ndufv3 (NADH dehydrogenase [ubiquinone] flavoprotein 3, mitochondrial isoform X2) in Danio rerio

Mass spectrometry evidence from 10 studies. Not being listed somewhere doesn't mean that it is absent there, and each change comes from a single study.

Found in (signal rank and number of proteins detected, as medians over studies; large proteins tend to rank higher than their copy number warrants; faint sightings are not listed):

- atrium	#300 of 5300 (1 study)
- ventricle	#300 of 5000 (1 study)
- heart atrium	#510 of 830 (1 study)
- liver	#1300 of 5200 (1 study)
- eye	#1200 of 2700 (1 study)
- larva	#1600 of 3700 (2 studies, 870 to 2300)
- larval trunk	#2100 of 5700 (1 study)
- embryo	#2600 of 4600 (2 studies, 1000 to 4200)
- PAC2 cells	#3200 of 6400 (1 study)

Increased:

- day 14 (stationary phase) vs day 8 (exponential phase), in zebrafish PAC2 embryonic cell line cultured cells: 1.6-fold (n=4)
- day 28 (late stationary phase) vs day 4 (early exponential phase), in zebrafish PAC2 embryonic cell line cultured cells: 1.6-fold (n=3)